**Mus musculus Cdh13, Cadherin-13**

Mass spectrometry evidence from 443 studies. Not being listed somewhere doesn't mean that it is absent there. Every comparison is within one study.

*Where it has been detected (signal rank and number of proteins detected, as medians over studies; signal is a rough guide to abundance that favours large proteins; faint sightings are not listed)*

- aortic root — #74 of 2400 (1 study)
- superior mesenteric artery — #100 of 2400 (1 study)
- skeletal muscle endothelial cells — #75 of 810 (1 study)
- heart endothelial cells — #90 of 820 (1 study)
- cerebrospinal fluid — #130 of 900 (8 studies, middle half 120 to 170)
- thoracic aorta — #300 of 4400 (2 studies, 250 to 360)
- flexor digitorum brevis muscle — #200 of 1700 (1 study)
- aorta — #260 of 2800 (6 studies, 120 to 510)
- tendon — #290 of 3000 (2 studies, 280 to 290)
- heart infarct border zone — #290 of 2900 (1 study)
- left ventricle — #370 of 4700 (6 studies, 310 to 680)
- urine — #140 of 580 (7 studies, 75 to 240)
- paw skin — #480 of 6900 (2 studies, 450 to 520)
- gonadal white adipose tissue — #190 of 1000 (1 study)
- blood myeloid cells — #490 of 6000 (1 study)
- right ventricle — #460 of 4800 (4 studies, 330 to 570)
- heart left ventricle — #370 of 2900 (7 studies, 240 to 1000)
- gastrocnemius muscle — #390 of 3100 (6 studies, 270 to 910)
- heart — #420 of 3400 (36 studies, middle half 330 to 540)
- muscle-tendon junction — #420 of 3400 (1 study)
- small mesenteric artery — #250 of 1100 (1 study)
- C2C12 myotubes — #490 of 3600 (3 studies, 390 to 2200)
- soleus muscle — #490 of 3500 (8 studies, middle half 350 to 570)
- cortical neurons — #570 of 4700 (7 studies, 250 to 1100)
- gonadal white adipocytes — #730 of 7600 (1 study)
- subcutaneous white adipose tissue — #690 of 6100 (3 studies, 660 to 2100)
- aortic arch — #400 of 1900 (2 studies, 370 to 430)
- muscle — #540 of 3500 (3 studies, 480 to 650)
- skeletal muscle — #560 of 3200 (16 studies, middle half 490 to 670)
- hypothalamus — #640 of 3900 (9 studies, middle half 540 to 750)
- gonadal adipose tissue — #830 of 6400 (1 study)
- nucleus pulposus — #680 of 4300 (1 study)
- tibialis anterior muscle — #460 of 1900 (4 studies, 340 to 550)
- frontal cortex — #790 of 5400 (2 studies, 750 to 820)
- diaphragm — #840 of 6100 (1 study)
- right atrium — #810 of 5500 (2 studies, 260 to 1400)
- carotid artery — #200 of 300 (1 study)
- epididymal white adipose tissue — #810 of 4800 (5 studies, 560 to 3100)
- rectus femoris muscle — #620 of 2700 (1 study)
- extensor digitorum longus muscle — #700 of 3400 (2 studies, 330 to 1100)
- cardiomyocytes — #900 of 5500 (3 studies, 770 to 2400)
- triceps brachii muscle — #560 of 2000 (1 study)
- quadriceps muscle — #700 of 3100 (3 studies, 480 to 830)
- mixed forebrain culture — #740 of 3300 (1 study)
- visceral adipose tissue — #1000 of 6300 (2 studies)
- intestinal smooth muscle — #410 of 960 (1 study)
- left atrium — #960 of 5300 (2 studies, 310 to 1600)
- middle cerebral artery — #440 of 1100 (1 study)
- dentate gyrus — #840 of 3800 (2 studies, 830 to 840)
- blood serum — #400 of 840 (3 studies, 310 to 560)
- brown adipose tissue — #900 of 4300 (11 studies, middle half 750 to 1100)
- mammary xenograft tumor (Homo sapiens with Mus musculus) — #1200 of 8100 (1 study)
- cerebral cortex — #990 of 5000 (13 studies, middle half 750 to 1200)
- skeletal muscle fibers — #540 of 1500 (3 studies, 310 to 570)
- thalamus — #1300 of 8800 (1 study)
- intestinal villus — #460 of 1000 (1 study)
- cortico-hippocampal neurons — #890 of 3800 (1 study)
- muscle stem cells — #1100 of 5900 (2 studies, 320 to 1900)
- striatum — #1000 of 5100 (9 studies, middle half 980 to 1100)
- subcutaneous adipose tissue — #1200 of 6200 (2 studies, 790 to 1600)
- bone marrow stromal cells — #430 of 800 (1 study)
- blood plasma — #540 of 1200 (4 studies, 450 to 860)
- circle of Willis — #970 of 4000 (1 study)
- large intestine — #1300 of 7300 (1 study)
- prefrontal cortex — #1200 of 5600 (4 studies, 800 to 1700)
- brainstem — #1100 of 5000 (2 studies, 670 to 1600)
- stomach — #1500 of 7700 (3 studies, 1400 to 3200)
- nucleus accumbens — #980 of 3400 (2 studies, 940 to 1000)
- embryonic cerebral cortex — #1300 of 6200 (2 studies, 640 to 2000)
- lung — #1300 of 5400 (20 studies, middle half 1000 to 2400)
- ear dermis — #810 of 2000 (1 study)
- back skin dermis — #830 of 1900 (1 study)
- spinal cord neural stem cells — #1400 of 5400 (1 study)
- cerebral microvessels — #960 of 2300 (1 study)
- brain — #1400 of 4700 (44 studies, middle half 1100 to 1800)
- olfactory bulb — #1500 of 5200 (2 studies, 980 to 1900)
- primary neurons — #2000 of 9200 (1 study)
- hippocampus — #1400 of 4500 (36 studies, middle half 1000 to 1600)
- dentate gyrus granule cell layer — #1300 of 3700 (1 study)
- cardiac outflow tract — #1800 of 6200 (1 study)
- forepaw — #1400 of 3500 (1 study)
- forebrain — #1600 of 4700 (2 studies, 730 to 2500)
- bronchoalveolar lavage fluid — #1000 of 1900 (2 studies, 620 to 1400)
- adipose tissue — #1900 of 6500 (1 study)
- corpus callosum — #1700 of 5100 (2 studies, 1500 to 1900)
- cortex — #1600 of 4200 (3 studies, 1000 to 2200)
- skin — #1300 of 2600 (4 studies, 480 to 2400)
- medial forebrain bundle — #950 of 1500 (1 study)
- bEnd.3 cells — #1900 of 5300 (2 studies, 810 to 2900)
- sciatic nerve — #2100 of 6400 (5 studies, 1500 to 2200)
- ventral tegmental area — #1500 of 3200 (1 study)
- bone marrow — #1400 of 2600 (1 study)
- cecal submucosal edema — #1200 of 2100 (1 study)
- synovial fluid — #1200 of 2000 (1 study)
- spinal cord — #1700 of 3400 (4 studies, 750 to 2300)
- cerebellum — #2400 of 6600 (5 studies, 740 to 4700)
- colon — #1700 of 3400 (11 studies, middle half 1400 to 1900)
- back skin — #1800 of 3600 (1 study)
- jejunum — #2700 of 7600 (2 studies, 1600 to 3700)
- prostate — #1700 of 3100 (2 studies, 1600 to 1800)
- cecum — #2000 of 4200 (1 study)
- medial prefrontal cortex — #1500 of 2400 (1 study)
- kidney — #2600 of 6700 (5 studies, 1800 to 5400)
- cultured hippocampal neurons — #2100 of 4400 (1 study)
- neural stem cells — #2000 of 4000 (1 study)
- spinal cord stem cell cultures — #2800 of 7700 (1 study)
- hippocampal neurons — #2800 of 7300 (2 studies, 2700 to 2800)
- 3T3-L1 adipocytes — #1500 of 2200 (1 study)
- Purkinje cells — #1700 of 2600 (1 study)
- distal colon — #2600 of 6000 (1 study)
- lung tumor — #2400 of 5000 (2 studies, 1900 to 2900)
- KP-1 cells — #2100 of 3600 (1 study)
- brain endothelial cells — #2500 of 4900 (4 studies, 1700 to 4000)
- liver sinusoidal endothelial cells — #2900 of 6500 (1 study)
- calvaria — #2500 of 4600 (1 study)
- neuroblastoma tumor — #3500 of 8200 (2 studies, 3000 to 4000)
- hippocampal CA pyramidal cell layer — #2400 of 3800 (1 study)
- sublingual gland — #2400 of 3900 (1 study)
- glomerulus — #3100 of 6300 (3 studies, 2200 to 3500)
- intestine — #3500 of 7800 (2 studies, 3200 to 3700)
- KPK cells — #2400 of 3700 (1 study)
- embryonic fibroblasts — #3200 of 6700 (11 studies, middle half 2500 to 4300)
- colon epithelial cells — #2700 of 4700 (1 study)
- liver — #3300 of 6500 (14 studies, middle half 2800 to 4400)
- astrocytes — #3200 of 6200 (1 study)
- small intestine — #3300 of 6000 (2 studies, 3200 to 3300)
- retina — #3200 of 5400 (4 studies, 650 to 3700)
- pancreatic islets — #3800 of 7000 (2 studies, 2500 to 5100)
- midbrain — #3300 of 5100 (1 study)
- proximal colon — #3600 of 5900 (1 study)
- dorsal root ganglion — #4200 of 7900 (3 studies, 2900 to 4800)
- pancreas — #4500 of 7400 (2 studies, 3700 to 5300)
- primary myoblasts — #4100 of 6000 (1 study)
- tenocytes — #4300 of 6200 (1 study)
- fibroblasts — #4900 of 7900 (1 study)
- kidney tubules — #4500 of 6600 (1 study)
- kidney glomerulus — #5200 of 8800 (1 study)
- splenic red pulp macrophages — #4400 of 6400 (1 study)
- ML-1 cells — #4600 of 7000 (1 study)

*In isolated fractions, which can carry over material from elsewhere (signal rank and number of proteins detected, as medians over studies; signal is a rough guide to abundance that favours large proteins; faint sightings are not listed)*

- tail tendon, soluble fraction — #63 of 2600 (1 study)
- tail tendon, high salt/SDS extract — #75 of 1100 (1 study)
- 8661 pancreatic cancer cells, culture medium — #130 of 2600 (1 study)
- 9091 pancreatic cancer cells, culture medium — #170 of 2700 (1 study)
- dermal microvascular endothelial cells, extracellular vesicles — #240 of 3300 (1 study)
- heart, membranes — #260 of 3800 (2 studies, 240 to 290)
- adipocytes, extracellular vesicles — #200 of 1800 (1 study)
- prostate organoids, culture medium — #88 of 310 (1 study)
- cortical neuron neurites, neurites — #370 of 4500 (1 study)
- skeletal muscle, cytosol — #220 of 1500 (1 study)
- triceps brachii muscle, soluble fraction — #170 of 720 (1 study)
- skeletal muscle, soluble fraction — #340 of 3100 (1 study)
- gastrocnemius muscle, soluble fraction — #430 of 4300 (1 study)
- embryonic fibroblasts, culture medium — #190 of 820 (1 study)
- C2C12 myotubes, culture medium — #260 of 1200 (1 study)
- pancreatic cancer cells, culture medium — #410 of 2800 (1 study)
- SCLC cells, extracellular vesicles — #400 of 2300 (1 study)
- brain endothelial cells, extracellular vesicles — #610 of 4900 (1 study)
- cerebral cortex, synaptoneurosomes — #650 of 5500 (2 studies, 530 to 760)
- heart, mitochondria — #400 of 2000 (3 studies, 310 to 500)
- 3T3-J2 fibroblasts, culture medium — #300 of 1100 (1 study)
- hippocampus, autophagic vesicles — #390 of 1800 (1 study)
- skeletal muscle, integral membranes — #300 of 1100 (1 study)
- heart, integral membranes — #310 of 1100 (1 study)
- brain, extracellular vesicles — #440 of 2100 (3 studies, 230 to 640)
- inferior colliculus, synaptosome-enriched P2 fraction — #670 of 4700 (1 study)
- striatum, synaptosomes — #870 of 7800 (1 study)
- cerebral cortex, synaptosomes — #800 of 6400 (2 studies, 600 to 1000)
- cortical neuron soma, soma — #790 of 5800 (1 study)
- dental epithelium, nucleus — #480 of 2000 (1 study)
- iKras PDAC cells, RNA-bound proteins (OOPS interface) — #550 of 2200 (1 study)
- gonadal white adipocytes, culture medium — #1000 of 6900 (1 study)
- bone marrow, membranes — #1200 of 8900 (1 study)
- hippocampus, synaptosomes — #910 of 4900 (4 studies, 790 to 1000)
- lung, nuclear extract — #1100 of 7400 (1 study)
- heart left ventricle, soluble fraction — #870 of 3800 (1 study)
- striatum, synaptic membranes — #800 of 3000 (1 study)
- brain, mitochondria — #850 of 3100 (1 study)
- hippocampus, P2 membrane fraction — #820 of 2900 (1 study)
- frontal cortex, synaptosomes — #900 of 3000 (1 study)
- brain, membranes — #1200 of 3900 (3 studies, 570 to 1200)
- brain microvessels, microvascular fragments — #1800 of 9100 (1 study)
- small intestinal epithelial cells, membranes — #1600 of 6400 (1 study)
- cerebral cortex, cytosol — #1900 of 8200 (1 study)

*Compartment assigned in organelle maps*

- plasma membrane — cortical neurons, primary neurons

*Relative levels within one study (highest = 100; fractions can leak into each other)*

- right atrium 100, left atrium 77, right ventricle 45, left ventricle 44
- heart 100, cerebellum 54, lung 53, skeletal muscle 53, down to liver 17
- brain 100, kidney 19, liver 16
- tendon 100, skeletal muscle 50, muscle-tendon junction 50
- cerebral cortex 100, hippocampus 51, cerebellum 38
- brain 100, kidney 16, liver 11
- heart 100, subcutaneous white adipose tissue 80, skeletal muscle 79, gonadal adipose tissue 61, down to liver 2
- paw skin 100, sciatic nerve 30, dorsal spinal cord 22, dorsal root ganglion 6
- tectum 100, frontal cortex 97, striatum 88, septum 77, down to cerebellum 10

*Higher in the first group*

- obese vs lean mice, SEC-isolated AdEVs [adipocyte-derived extracellular vesicles from epididymal white adipose tissue of male C57BL/6J mice, isolated by size-exclusion chromatography]: 1.7-fold (n=4)
- Fa2h knockout vs wild type, at 13 months of age [myelin purified from brains of mice]: 1.5-fold (n=3)
- high-fat diet vs normal chow diet [interscapular brown adipose tissue of mice]: 1.4-fold (n=4)
- insulin (10 nM, 6 h) vs untreated [conditioned serum-free medium of differentiated C2C12 myotubes]: 1.8-fold (n=5)
- CYLD-deficient vs wild-type, day 3 of reprogramming [mouse embryonic fibroblasts and early iPSC colonies during reprogramming with Yamanaka factors]: 2.7-fold (n=3)
- CYLD-deficient vs wild-type, day 4 of reprogramming [mouse embryonic fibroblasts and early iPSC colonies during reprogramming with Yamanaka factors]: 2-fold (n=3)
- Elp3 knockout vs control, both with 50 nM rapamycin [mouse EPP2 pancreatic cancer cells with doxycycline-induced Cas9]: 3.2-fold (n=5)
- 50 nM rapamycin (40 h) vs DMSO in Ctu1 knockout cells [mouse EPP2 pancreatic cancer cells with doxycycline-induced Cas9]: 4-fold (n=5)
- hypoxia (10% O2) 48 h vs normoxia [mouse HL-1 cardiomyocyte cells]: 2.1-fold (n=3)
- high-fat diet-induced obesity vs chow-fed control [inguinal white adipose tissue of adult male C57BL/6J mice]: 2.1-fold (n=5)
- 4 weeks vs 1 week of age [kidney of C57BL/6J mice]: 1.7-fold (n=10)
- E15.5 vs E14 [neocortex lysate of CD-1 mice]: 2.9-fold (n=3)
- beta-cell Vps41 knockout vs floxed control [pancreatic islets of female mice]: 3.5-fold (n=3)
- ERK inhibitor (24 h) vs DMSO [primary myoblasts isolated from mouse gastrocnemius muscle and expanded in culture]: 3.9-fold (n=3)
- rd10 retinal degeneration vs wild type [retinas of young adult C57BL/6J mice raised in the dark until P28 then in cyclic light]: quantified only in rd10 (n=6)

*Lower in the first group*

- Lactobacillus reuteri lysate vs untreated, day 8 of differentiation [3T3-L1 adipocytes differentiated in culture]: 2.6-fold (n=4)
- trametinib plus nintedanib (3 days) vs untreated [secreted proteins in concentrated culture supernatant of mouse 9091 pancreatic cancer cells]: 3.1-fold (n=3)
- trametinib plus nintedanib (7 days) vs untreated [secreted proteins in concentrated culture supernatant of mouse 9091 pancreatic cancer cells]: 3.1-fold (n=3)
- obese vs lean mice, ultracentrifugation-isolated AdEVs [adipocyte-derived extracellular vesicles from epididymal white adipose tissue of male C57BL/6J mice, isolated by ultracentrifugation]: 1.9-fold (n=4)
- angiotensin II infusion vs saline [aorta segments of adult male Apoe-/- mice]: 1.6-fold (n=48)
- angiotensin II infusion vs saline [aorta segments of adult male Ldlr-/- mice]: 1.6-fold (n=48)
- 12 days after Trypanosoma brucei brucei infection vs before infection, in control Black mice [blood plasma of C57BL/6 (Black) mice]: 3.2-fold (n=3)
- Compound 27 Elovl1 inhibitor (7 days) vs vehicle [membrane fraction of bone marrow cells from INR leukemic mice co-cultured with bone marrow endothelial cells]: 1.9-fold (n=3)
- aged vs postnatal day 25 [brain of mice]: 2-fold (n=3)
- T-cadherin siRNA vs control siRNA [C2C12 mouse myotubes]: 18-fold (n=4)
- unstable plaque vs healthy plaque-free artery [carotid artery and aortic vessel segments of ApoE-/- C57BL/6J mice on a high-fat diet after tandem stenosis surgery]: 1.6-fold (n=8)
- DSS colitis day 10 vs healthy [decellularized extracellular matrix of colon from mice]: 3.1-fold (n=5)
- DSS colitis day 80 vs healthy [decellularized extracellular matrix of colon from mice]: 2.5-fold (n=5)
- Yamanaka factor induction (i4F-NES) vs control [cortex of E15.5 mouse embryos]: 1.5-fold (n=4)
- 4 weeks high-fat diet then 4 weeks chow vs 8 weeks regular chow [epididymal visceral white adipose tissue of mice]: 2-fold (n=5)
- medium from Atg7 knockout adipocytes vs medium from wild type adipocytes, both on high-fat diet [medium conditioned for 24 h by gonadal white adipose tissue adipocytes from high-fat-diet-fed mice]: 3.3-fold (n=4)
- Ssbp1 knockout vs control [ultrapure mitochondria isolated from hearts of 17-week-old mice]: 3.2-fold (n=5)
- heterozygous Chchd10 mutant knock-in vs wild type [heart tissue of mice]: 1.8-fold (n=4)
- cardiac-specific Cox10 knockout vs wild type [heart of young mice]: 1.4-fold (n=5)
- Barth syndrome model vs wild type, both given solvent [heart tissue of mice]: 2.3-fold (n=3)
- wild-type Citrobacter rodentium infection vs uninfected [intestinal epithelial cells isolated from the colon of mice]: 1.9-fold (n=2)
- Slc33a1 knockout with empty vector vs Slc33a1 cDNA add-back [Slc33a1 knockout KPK mouse lung cancer cells]: 1.7-fold (n=3)
- bleomycin vs saline, in Vcan heterozygous mice [lung tissue of mice]: 2.3-fold (n=3)
- BB94 vs DMSO [conditioned medium of cultured pancreatic cancer cells derived from KPCP mouse tumors]: 2.1-fold (n=3)
- 24 h 2D culture of primary hepatocytes vs whole liver [primary hepatocytes isolated from liver of adult male C57BL/6NTac mice and 2D-cultured vs liver of adult male C57BL/6NTac mice]: quantified only in Liver (n=8)

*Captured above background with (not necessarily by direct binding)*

- FZD4-BioID pull-down vs GFP-BioID pull-down [streptavidin pull-downs of V5-FZD4-BioID from mouse bEnd.3 brain endothelial cells vs streptavidin pull-downs of GFP-BioID from mouse bEnd.3 brain endothelial cells]: 3.2-fold (n=2)
- VGLL3-Flag pull-down vs empty vector control, differentiated myotubes [anti-FLAG pull-downs from mouse C2C12 myotubes differentiated for 72 h and transduced with retrovirus]: 2.3-fold (n=3)
- Caveolin1 pull-down vs IgG control [anti-Caveolin1 pull-downs from mouse cardiomyocyte cell culture vs anti-IgG pull-downs from mouse cardiomyocyte cell culture]: 2.3-fold (n=6)
- Caveolin3 pull-down vs IgG control [anti-Caveolin3 pull-downs from mouse cardiomyocyte cell culture vs anti-IgG pull-downs from mouse cardiomyocyte cell culture]: 6.8-fold (n=6)
- EGFP-Fis1 pull-down vs EGFP-OMP25 pull-down [anti-GFP pull-downs from mouse fibroblasts expressing EGFP-tagged bait]: quantified only in Fis1 bait (n=3)
- anti-IgLON5 antibody-induced IgLON5 cluster proximity labeling vs control IgG labeling [primary hippocampal neurons from wild-type neonatal mice cultured to DIV12, biotinylated by antibody-guided proximity labeling]: 16-fold (n=4)

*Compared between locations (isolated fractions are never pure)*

- brain capillary fraction vs whole brain lysate [Mus musculus]: 8.6-fold lower (n=4)
- isolated brain endothelial cells vs full brain tissue [Mus musculus]: 2.2-fold lower (n=4)
- cerebellum vs hippocampus, males [Mus musculus synaptic membranes]: 3.8-fold lower (n=4)
- cerebellum vs frontal cortex [Mus musculus]: 8.3-fold lower (n=8)
- dentate gyrus granule cells vs CA pyramidal cells [Mus musculus]: 3.1-fold higher (n=2)
- dorsal spinal cord vs dorsal root ganglia [Mus musculus]: 4-fold higher (n=6)
- cranial vs spinal motor neurons, both untreated at 0 h [Mus musculus]: 1.9-fold lower (n=2)
- hippocampus vs cerebral cortex [Mus musculus]: 1.7-fold lower (n=16)
- crypt region (Paneth cell-enriched) vs villi [laser-capture microdissected regions of mouse small intestine]: 6.6-fold lower (n=3)
- kidney vs brain [Mus musculus]: 5.4-fold lower (n=2)
- kidney vs brain [Mus musculus]: 6.2-fold lower (n=2)
- kidney vs liver, ZT4 [Mus musculus nuclear extract]: 4.4-fold higher (n=3)
- left atrium vs left ventricle [heart tissue of mice]: 1.7-fold higher (n=3)
- liver vs brain [Mus musculus]: 6.3-fold lower (n=2)
- liver vs brain [Mus musculus]: 9-fold lower (n=2)
- lung vs kidney [Mus musculus]: quantified only in lung (n=3)
- lung vs liver, ZT7 [Mus musculus nuclear extract]: 6.9-fold higher (n=3)
- lung vs liver, ZT10 [Mus musculus nuclear extract]: 10-fold higher (n=3)
- right atrium vs right ventricle [heart tissue of mice]: 2.2-fold higher (n=3)
- type IIb vs type I fibers [myosin-heavy-chain-immunolabeled, laser-microdissected skeletal muscle fibers from soleus and tibialis anterior of wild-type mice]: 1.6-fold lower (n=15)
- type IIx vs type I fibers [myosin-heavy-chain-immunolabeled, laser-microdissected skeletal muscle fibers from soleus and tibialis anterior of wild-type mice]: 2.3-fold lower (n=13)